Arabidopsis thaliana Dehydrogenase/reductase SDR family member FEY (FEY)

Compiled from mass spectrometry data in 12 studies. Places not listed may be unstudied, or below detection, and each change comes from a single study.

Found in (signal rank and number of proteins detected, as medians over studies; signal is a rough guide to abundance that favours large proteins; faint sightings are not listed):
* whole plant [no. 3700 of 8300 (2 studies, 3300 to 4000)]
* seedling [no. 2900 of 4400 (2 studies, 2500 to 3400)]
* cultured cells [no. 3100 of 5100 (2 studies, 1800 to 4400)]
* cell suspension culture [no. 3100 of 4800 (1 study)]
* seed [no. 4200 of 7800 (1 study)]
* root [no. 5200 of 7800 (2 studies, 5000 to 5300)]

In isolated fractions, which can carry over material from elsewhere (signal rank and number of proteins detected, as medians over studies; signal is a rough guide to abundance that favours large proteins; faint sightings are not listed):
* seed, polysomes [no. 1300 of 6400 (1 study)]
* seed, monosomes [no. 1300 of 5900 (1 study)]

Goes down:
* nitrogen starvation vs control with nitrogen, in atg5 knockout [Arabidopsis thaliana plants]: 1.8x (n=4)
* nitrogen starvation vs control with nitrogen, in atg8 nine-gene mutant [Arabidopsis thaliana plants]: 1.8x (n=4)

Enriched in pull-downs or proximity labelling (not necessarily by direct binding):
* CASP1-TurboID vs cytosolic TurboID [streptavidin pull-downs from roots of Arabidopsis thaliana seedlings fed biotin]: quantified only in CASP1-TurboID (n=3)
* CASP1-TurboID vs plasma membrane TurboID (SYP122) [streptavidin pull-downs from roots of Arabidopsis thaliana seedlings fed biotin]: quantified only in CASP1-TurboID (n=3)